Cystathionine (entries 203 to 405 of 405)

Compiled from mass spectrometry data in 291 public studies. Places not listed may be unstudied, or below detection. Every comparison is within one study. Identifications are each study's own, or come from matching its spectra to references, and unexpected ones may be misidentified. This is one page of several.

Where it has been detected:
* pons (Mus musculus) [1 study]
* thalamus (Mus musculus) [1 study]
* basal ganglia (Mus musculus) [1 study]
* duodenum (Mus musculus) [1 study]
* colon (Mus musculus) [1 study]
* cecum (Mus musculus with Escherichia coli) [1 study]
* hematopoietic stem and progenitor cells (Mus musculus) [1 study]
* tumor-infiltrating neutrophils (Mus musculus) [1 study]
* intestinal epithelial cells (Mus musculus) [1 study]
* Fh1fl/fl cells (Mus musculus) [1 study]
* Fh1-/- cells (Mus musculus) [1 study]
* kidney epithelial cells (Mus musculus) [1 study]
* heart ventricle (Mus musculus) [1 study]
* subcutaneous adipose tissue (Mus musculus) [1 study]
* CD8+ T cells (Mus musculus) [1 study]
* tumor-associated myeloid cells (Mus musculus) [1 study]
* eye organoids (Mus musculus) [1 study]
* choroid plexus (Mus musculus) [1 study]
* dorsal root ganglion (Mus musculus) [1 study]
* cultured kidney cells (Mus musculus) [1 study]
* fetal brain (Mus musculus) [1 study]
* fetal liver (Mus musculus) [1 study]
* placenta (Mus musculus) [1 study]
* MEL cells (Mus musculus) [1 study]
* small intestine (Mus musculus) [1 study]
* cerebrospinal fluid (Mus musculus) [1 study]
* embryonic liver (Mus musculus) [1 study]
* colon mucosa (Mus musculus) [1 study]
* extraocular muscle (Mus musculus) [1 study]
* pancreas (Mus musculus) [1 study]
* thymus (Mus musculus) [1 study]
* microglia (Mus musculus) [1 study]
* stomach contents (Mus musculus) [1 study]
* proximal small intestine contents (Mus musculus) [1 study]
* mid small intestine contents (Mus musculus) [1 study]
* distal small intestine contents (Mus musculus) [1 study]
* colon contents (Mus musculus) [1 study]
* Pfa1 cells (Mus musculus) [1 study]
* extensor digitorum longus muscle (Mus musculus) [1 study]
* soleus muscle (Mus musculus) [1 study]
* lung tumor-derived cell lines (Mus musculus) [1 study]
* brown adipose tissue (Mus musculus) [1 study]
* MPNST cell lines (Mus musculus) [1 study]
* HY15549 cells (Mus musculus) [1 study]
* astrocytes (Mus musculus) [1 study]
* small cell lung cancer cells (Mus musculus) [1 study]
* T cells (Mus musculus) [1 study]
* skeletal muscle (Oryctolagus cuniculus) [1 study]
* cultured cells (Porphyromonas gingivalis) [1 study]
* kidney cortex (Rattus norvegicus) [1 study]
* kidney outer medulla (Rattus norvegicus) [1 study]
* urine (Rattus norvegicus) [1 study]
* amniotic fluid (Rattus norvegicus) [1 study]
* gastrocnemius muscle (Rattus norvegicus) [1 study]
* heart (Rattus norvegicus) [1 study]
* kidney (Rattus norvegicus) [1 study]
* brown adipose tissue (Rattus norvegicus) [1 study]
* white adipose tissue (Rattus norvegicus) [1 study]
* blood serum (Rattus norvegicus) [1 study]
* adult female worms (Schistosoma mansoni) [1 study]
* cultured cells (Staphylococcus aureus) [1 study]
* blood plasma (Tamiasciurus hudsonicus) [1 study]
* flag leaf (Triticum aestivum) [1 study]
* cultured cells (Trypanosoma brucei brucei) [1 study]
* tadpole (Xenopus tropicalis) [1 study]
* whole tadpole (Xenopus tropicalis) [1 study]
* cecal contents (microbial community with Mus musculus) [1 study]
* open ocean surface seawater (microbial community) [1 study]
* small intestine lumen (microbial community with Homo sapiens) [1 study]
* seawater (microbial community) [1 study]
* oceanic water column (microbial community) [1 study]

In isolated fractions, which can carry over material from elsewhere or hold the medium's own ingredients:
* culture medium (Homo sapiens) [2 studies]
* culture medium (Mus musculus) [2 studies]
* cultured cells, culture medium (Escherichia coli) [1 study]
* breast milk, fat fraction (Homo sapiens) [1 study]
* breast milk, skim fraction (Homo sapiens) [1 study]
* cardiac fibroblasts, culture medium (Homo sapiens) [1 study]
* CAR-T cells, culture medium (Homo sapiens) [1 study]
* neural progenitor cells, culture medium (Homo sapiens) [1 study]
* kidney interstitial fluid, interstitial fluid (Mus musculus) [1 study]
* liver interstitial fluid, interstitial fluid (Mus musculus) [1 study]
* lung interstitial fluid, interstitial fluid (Mus musculus) [1 study]
* cultured cells, culture medium (Veillonella parvula) [1 study]
* surface seawater, particulate matter (microbial community) [1 study]

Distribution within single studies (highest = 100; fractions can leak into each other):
* Mus musculus: cerebellum 100, medulla 90, pons 89, thalamus 71, down to cerebral cortex 31
* Mus musculus: liver 100, kidney 5, lung 5, heart 1
* Mus musculus: liver interstitial fluid interstitial fluid 100, kidney interstitial fluid interstitial fluid 24, lung interstitial fluid interstitial fluid 6, heart interstitial fluid interstitial fluid 2
* Homo sapiens: HK-2 cells 100, 786-O cells 10, 786-M1A cells 6, 786-M2A cells 3

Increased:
* Rickettsia parkeri infection (4 days) vs mock-infected, in human A549 cells: 1.6x (n=5)
* 60 min vs 0 min of insulin infusion, late fasting, in blood plasma of fasting northern elephant seals: 3.8x (n=4)
* septic shock vs ambulatory controls, in plasma from adult humans: 6.3x (n=19)
* bacteremia without sepsis vs ambulatory controls, in plasma from adult humans: 4.1x (n=18)
* cardiogenic shock vs ambulatory controls, in plasma from adult humans: 2.1x (n=19)
* other liver disease (cirrhosis) vs healthy donors, in peripheral blood serum of adult humans: 2.4x (n=9)
* IL-4 (20 ng/ml, 16 h) vs untreated, in wild-type, in bone marrow-derived macrophages from C57BL/6J mice: 2.1x (n=4)
* killed Pseudomonas aeruginosa (4 h) vs untreated, in bone marrow-derived macrophages from mice: 3.1x (n=4)
* 24-month-old vs 3-month-old, in brain of female C57BL/6NCrl mice: 2.7x (n=7)
* 24-month-old vs 3-month-old, in brain of male C57BL/6NCrl mice: 2.5x (n=7)
* vancomycin vs placebo, both on high-fat diet, in cecal contents of C57BL/6J mice: 2.2x (n=4)
* DSS colitis (1.5% DSS for 5 days) vs control, in cecal contents of C57BL/6 mice: 3.3x (n=5)
* amoxicillin vs vehicle, in luminal contents of the cecum of C57BL/6 mice: 3.3x (n=6)
* 11 Gy irradiation vs not irradiated, both after saline infusion, in colon of mice: 3.7x (n=4)
* amoxicillin vs vehicle, in luminal contents of the colon of C57BL/6 mice: 3x (n=5)
* VISA mutant 2 vs parent strain MM66, in cells of Staphylococcus aureus hVISA strain MM66: 2.1x (n=3)
* MIPS15 (1 µM, 5 h) vs DMSO, in cultured bloodstream-form Trypanosoma brucei brucei strain 427 cells: 1.8x (n=4)
* GSH1 deletion vs wild type, in Saccharomyces cerevisiae cells grown in synthetic complete medium: 2.2x (n=5)
* early stage ESCC tumour vs normal tissue, in esophageal mucosa tissue from people with or without esophageal squamous cell carcinoma: 8.3x (n=16)
* Bacteroides acidifaciens colonization vs germ-free, in feces of germ-free C57BL/6 mice: 1.9x (n=4)
* Citrobacter portucalensis mono-colonization vs germ-free, in feces of adult male Swiss Webster mice: 2x (n=8)
* high temperature vs control temperature, 7 days, in flag leaves of bread wheat cultivar Sonalika: 3.4x (n=6)
* CHCHD10 S55L mutant vs wild type at 75 days, in heart tissue of mice: 5.5x (n=5)
* CHCHD10 S55L mutant vs wild type at 125 days, in heart tissue of mice: 8x (n=6)
* CHCHD10 S55L mutant vs wild type at 225 days, in heart tissue of mice: 8.7x (n=5)
* IDH1 R132H vs empty vector, both with DMSO, in human HOG oligodendroglioma cells expressing IDH1 R132H vs human HOG oligodendroglioma cells expressing empty vector: 1.8x (n=8)
* 100 nM folic acid vs 2000 nM folic acid, in human K562 cells: 1.5x (n=3)
* moderate hyperglycemia (intensive insulin) vs severe hyperglycemia (standard insulin) in streptozotocin diabetes, in kidney cortex of male Sprague Dawley rats: 2.5x (n=12)
* ndufs2-/- vs wild type, in whole 7-day-old zebrafish larvae: 2.2x (n=3)
* nit1 knockout vs wild type, in leaves of soil-grown Arabidopsis thaliana Col-0 plants, 4 weeks old: 12x (n=6)
* intermittent fasting vs ad libitum feeding, in wild-type mice, in liver of adult mice: 2.4x (n=4)
* 100 nM folic acid vs 2000 nM folic acid, both with vehicle, in mouse erythroleukemia (MEL) cells: 2.4x (n=3)
* SHIN1 (1.25 uM) vs vehicle, both in 2000 nM folic acid, in mouse erythroleukemia (MEL) cells: 1.6x (n=3)
* 100 nM folic acid for 2 days vs 2,000 nM folic acid, in mouse erythroleukemia (MEL) cells in culture: 4.4x (n=4)
* 100 nM folic acid for 4 days vs 2,000 nM folic acid, in mouse erythroleukemia (MEL) cells in culture: 6.2x (n=4)
* 100 nM folic acid for 6 days vs 2,000 nM folic acid, in mouse erythroleukemia (MEL) cells in culture: 5.1x (n=3)
* 100 nM folic acid for 8 days vs 2,000 nM folic acid, in mouse erythroleukemia (MEL) cells in culture: 4.1x (n=3)
* GF109203X vs vehicle, both at 2000 nM folic acid, in mouse erythroleukemia (MEL) cells: 1.6x (n=4)
* BCS plus copper chloride vs BCS alone, in human NALM6 leukemia cells: 3.5x (n=3)
* chemoresistant NCI/ADR-RES vs chemosensitive parental OVCAR-8 cells, in human NCI/ADR-RES cancer cells vs human OVCAR-8 ovarian cancer cells: 2.3x (n=4)
* severe vs mild COVID-19, in neutrophils isolated from human blood: 6.9x (n=26)
* prostate cancer vs benign adjacent tissue, in prostate tissue from prostate cancer patients vs benign prostate tissue adjacent to prostate cancer from patients: 2.4x (n=46)
* idiopathic pulmonary arterial hypertension vs control, in primary human pulmonary artery smooth muscle cells grown in culture: 1.9x (n=5)
* SC144 vs vehicle, both in monocrotaline rats, in right ventricular free wall of adult male rats: 1.6x (n=10)
* pyruvate and uridine supplementation vs none, both with 50 uM BCS, in human SEM leukemia cells: 1.6x (n=3)
* 100 µM TTM (6 h) vs DMSO (2 h), in human SEM leukemia cells: 1.6x (n=3)
* 10 Gy irradiation vs not irradiated, both iron-infused, in spleen of mice: 2.3x (n=5)
* geothermally impacted station 2 vs station 4, in particulate matter collected on 0.2 µm filters from surface seawater off Hawai'i Island: 3.1x (n=3)
* radiation plus nanoparticle therapy vs radiation alone, in Gr1-positive tumor-associated myeloid cells isolated by magnetic beads from brain tumors of glioma-bearing mice: 3.1x (n=3)
* conventional microbiota vs germ-free, in urine of adult male Swiss Webster mice: 1.5x (n=3)
* two-week acclimation at 4 °C vs room temperature control, in whole workers of the forest ant Aphaenogaster picea: 2.9x (n=4)
* males vs females, both 5 days old, in whole adult Drosophila sechellia flies: 2x (n=3)

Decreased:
* 786-M1A ccRCC cells vs HK2 renal epithelial cells, in human 786-M1A clear cell renal carcinoma metastatic cells cultured in Plasmax with 2.5% FBS vs human HK2 renal proximal tubule epithelial cells cultured in Plasmax with 2.5% FBS: 11x (n=12)
* 786-M2A ccRCC cells vs HK2 renal epithelial cells, in human 786-M2A clear cell renal carcinoma metastatic cells cultured in Plasmax with 2.5% FBS vs human HK2 renal proximal tubule epithelial cells cultured in Plasmax with 2.5% FBS: 22x (n=12)
* 786-O ccRCC cells vs HK2 renal epithelial cells, in human 786-O clear cell renal carcinoma cells cultured in Plasmax with 2.5% FBS vs human HK2 renal proximal tubule epithelial cells cultured in Plasmax with 2.5% FBS: 7.5x (n=12)
* doxycycline (endogenous NRF2 knockdown, full-length NRF2 rescue) vs no doxycycline, in human A549 lung cancer cells with doxycycline-inducible NRF2 shRNA and shRNA-resistant full-length NRF2: 2.7x (n=4)
* db/db diabetic vs db/m control, both at night (ZT17), in EDTA blood plasma of 10-month-old male db/db mice vs EDTA blood plasma of 10-month-old male db/m mice: 2.5x (n=3)
* 8 weeks of endurance treadmill training vs sedentary control, in blood plasma of adult male F344 rats: 2.2x (n=5)
* mild COVID-19 vs SARS-CoV-2 negative, in serum of patients tested for SARS-CoV-2: 2x (n=17)
* 30 h after C. difficile challenge vs before challenge, in cecal content of cefoperazone-treated adult C57BL/6 mice: 3.2x (n=7)
* 16 weeks vs 3 weeks old, in cerebellum of male and female C57BL/6NCrl mice: 1.9x (n=16)
* 16 weeks vs 3 weeks old, in cerebral cortex of male and female C57BL/6NCrl mice: 1.9x (n=16)
* RBP42 knockdown (2 days) vs wild type, in bloodstream-form Trypanosoma brucei brucei RBP42Ty1 conditional knockdown cells: 2.3x (n=4)
* histone H3 H113N mutant vs wild type, in Saccharomyces cerevisiae cells grown in synthetic complete medium: 2x (n=5)
* 2 h methionine removal vs 0 h (methionine-supplemented), in met6 knockout Saccharomyces cerevisiae CEN.PK cells: 3.6x (n=3)
* 4 h methionine removal vs 0 h (methionine-supplemented), in met6 knockout Saccharomyces cerevisiae CEN.PK cells: 3.2x (n=3)
* 15 h methionine removal vs 0 h (methionine-supplemented), in met6 knockout Saccharomyces cerevisiae CEN.PK cells: 5.3x (n=3)
* 2 h after SAM withdrawal vs 0 h, in SAM1 SAM2 double-knockout Saccharomyces cerevisiae cells (CEN.PK): 12x (n=3)
* 4 h after SAM withdrawal vs 0 h, in SAM1 SAM2 double-knockout Saccharomyces cerevisiae cells (CEN.PK): 16x (n=3)
* 6 h after SAM withdrawal vs 0 h, in SAM1 SAM2 double-knockout Saccharomyces cerevisiae cells (CEN.PK): 12x (n=3)
* 15 h after SAM withdrawal vs 0 h, in SAM1 SAM2 double-knockout Saccharomyces cerevisiae cells (CEN.PK): 15x (n=3)
* PolG D256A mutant vs wild-type PolG tumor-derived cell lines, in culture medium conditioned by mouse non-small-cell lung cancer tumor-derived cell lines: 2.2x (n=4)
* SDHB knockout vs wild type, in human HEK293T cells: 1.5x (n=6)
* UQCRC1 knockout vs wild type, in human HEK293T cells: 3.4x (n=6)
* methionine removal vs methionine present, both cystine-deprived, in human HT1080 fibrosarcoma cells: 21x (n=3)
* SNAT2 knockout (no doxycycline) vs SNAT2 re-expressed (doxycycline), in mouse HY15549 iSNAT2 KPC pancreatic cancer cells (endogenous Slc38a2 deleted, dox-inducible human SLC38A2): 5.1x (n=5)
* fragile X syndrome vs isogenic control, in human iPSC-derived forebrain excitatory neurons after 4 weeks of maturation: 2.2x (n=3)
* SHIN1 (1.25 uM, 48 h) vs vehicle, both in 2000 nM folic acid, in human K562 cells: 2.5x (n=3)
* GF109203X (5 µM, 6 days) vs vehicle, both in 100 nM folic acid, in human K562 cells: 2.3x (n=4)
* 24-month-old vs 3-month-old, in kidney of male C57BL/6NCrl mice: 1.9x (n=7)
* Fh1 knockout vs Fh1 floxed, both with Cas9 only, in Fh1 floxed mouse kidney epithelial cells expressing Cas9: 3.5x (n=3)
* Fh1 knockout vs Fh1 floxed, both with Cas9 only, in Fh1 floxed mouse kidney epithelial cells expressing Cas9: 2.5x (n=3)
* olaparib (320 uM, 24 h) vs untreated, in human Kuramochi ovarian cancer cells, drug-naive parental: 4.5x (n=3)
* olaparib (320 uM, 24 h) vs untreated, in resistant cells, in human Kuramochi ovarian cancer cells adapted to 320 uM olaparib: 2.1x (n=3)
* surviving Bov 2-inoculated vs control caterpillars, in whole third instar Duponchelia fovealis caterpillars: quantified only in control (n=5)
* low-nutrient diet vs standard diet, in control larvae, in whole wandering third-instar larvae of Drosophila melanogaster carrying daGAL4 driver only: quantified only in control SD (n=5)
* 24 h fasted vs fed, both saline-treated, in liver of adult male C57BL/6J mice: 2.9x (n=4)
* hSPAR overexpression vs empty vector, in human MDA-MB-231 breast cancer cells: 11x (n=3)
* hSPAR-C overexpression vs empty vector, in human MDA-MB-231 breast cancer cells: 16x (n=3)
* Exoc5 knockdown vs control, in canine MDCK kidney cells: 1.9x (n=6)
* AICAR (500 nM) vs vehicle, both in 2000 nM folic acid, in mouse erythroleukemia (MEL) cells: 2.2x (n=3)
* GF109203X vs vehicle, both at 100 nM folic acid, in mouse erythroleukemia (MEL) cells: 1.8x (n=4)
* adaptation to 25 uM cystine for 4 weeks vs control, in human MiaPaCa-2 pancreatic cancer cells: 2x (n=3)
* BCS vs vehicle, in human NALM6 leukemia cells: 4.5x (n=3)
* BCS vs vehicle, in human NALM6 leukemia cells: 3.6x (n=3)
* 50 uM BCS for 14 days vs vehicle, in RFP-expressing cells, in human SEM leukemia cells expressing RFP: 2x (n=3)
* 50 uM BCS for 14 days vs vehicle, in AOX-overexpressing cells, in human SEM leukemia cells overexpressing AOX: 1.5x (n=3)
* BCS vs vehicle, in human SEM leukemia cells: 2.3x (n=3)
* BCS vs vehicle, in human SEM leukemia cells: 2.1x (n=3)
* ADDA 5 complex IV inhibitor (24 h) vs vehicle, in human SEM B-cell acute lymphoblastic leukemia cells: 1.9x (n=3)
* ASCL1-high neuroendocrine floaters vs ASCL1-low non-neuroendocrine stickers, in small cell lung cancer cells derived from Rb1/Trp53 floxed (RP) mouse tumours: 1.7x (n=10)
* HbbTh3/+ beta-thalassemia model vs wild type, in spleen of aged C57BL/6 mice: 2.7x (n=9)
* SLC1A1 knockout vs non-targeting control guide, in human UMRC-6 clear cell renal carcinoma cells expressing CRISPR guides: 1.6x (n=3)
* Ndufs4 knockout vs wild type, in urine of fasted male mice: 3.6x (n=25)

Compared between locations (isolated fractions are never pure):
* cerebellum vs cerebral cortex, both 16 weeks old, in Mus musculus: 5.5x higher (n=16)
* kidney vs liver, in Mus musculus: 12x lower (n=3)
* kidney vs heart, in Mus musculus: 3.9x higher (n=8)
* kidney vs heart interstitial fluid, in Mus musculus interstitial fluid: 8.3x higher (n=8)
* liver vs kidney, in Mus musculus: quantified only in liver (n=3)
* liver vs heart, in Mus musculus: 70x higher (n=8)
* liver vs heart interstitial fluid, in Mus musculus interstitial fluid: 31x higher (n=8)
* lung vs heart, in Mus musculus: 4.2x higher (n=7)
* lung vs heart interstitial fluid, in Mus musculus interstitial fluid: 3.4x higher (n=8)
* sea-ice meltwater vs seawater, in particulate matter from sea-ice meltwater near Palmer Station, western Antarctic Peninsula vs particulate matter from surface seawater near Palmer Station, western Antarctic Peninsula: 2.9x lower (n=3)
* tumor interstitial fluid vs plasma, in Mus musculus: 3.3x higher (n=14)